# LOC100306406, Translocon-associated protein subunit beta in Glycine max

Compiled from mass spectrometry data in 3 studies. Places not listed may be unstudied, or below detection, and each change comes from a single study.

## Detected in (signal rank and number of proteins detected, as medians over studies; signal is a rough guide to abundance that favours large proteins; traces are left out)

* tofu	rank 130 of 1300 (1 study)
* root	rank 540 of 5500 (1 study)
* radicle	rank 580 of 3100 (1 study)
* miso (microbial community with Glycine max)	rank 420 of 1200 (1 study)
* tempeh (microbial community with Glycine max)	rank 400 of 1100 (1 study)